# Small molecules identified in cultures of bacteria isolated from cystic fibrosis lungs

Bacteria isolated from the lungs of people with cystic fibrosis were grown in culture, and the cultures were analysed by liquid chromatography with tandem mass spectrometry. Compounds were named by matching their fragmentation spectra against reference libraries. Such matching recovers only a small and uneven subset of the metabolites present. The isolates are not identified to species.

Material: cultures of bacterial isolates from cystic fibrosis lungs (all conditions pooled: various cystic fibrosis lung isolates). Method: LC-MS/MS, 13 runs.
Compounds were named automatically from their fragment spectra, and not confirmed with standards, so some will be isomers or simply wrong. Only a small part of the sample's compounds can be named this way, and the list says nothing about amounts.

* Pyocyanin; identified in 9 of 13 runs
* HHQ; identified in 6 of 13 runs
* Phenazine-1-carboxamide; identified in 6 of 13 runs
* Harman; identified in 3 of 13 runs
* 2-(Hept-2-en-1-yl)quinolin-4(1H)-one; identified in 2 of 13 runs
* Kynurenic acid; identified in 2 of 13 runs
* N-Acetylphenylalanine; identified in 2 of 13 runs
* Pseudane V; identified in 2 of 13 runs

Most of the compounds named are typical of Pseudomonas aeruginosa, a major pathogen in cystic fibrosis airways. These include the redox-active phenazines pyocyanin and phenazine-1-carboxamide and the 2-alkyl-4-quinolones HHQ, pseudane V and a heptenyl quinolone, a family that includes the quorum-sensing signal HHQ. Kynurenic acid belongs to the tryptophan–kynurenine pathway that P. aeruginosa uses to make anthranilate, the precursor of these quinolones.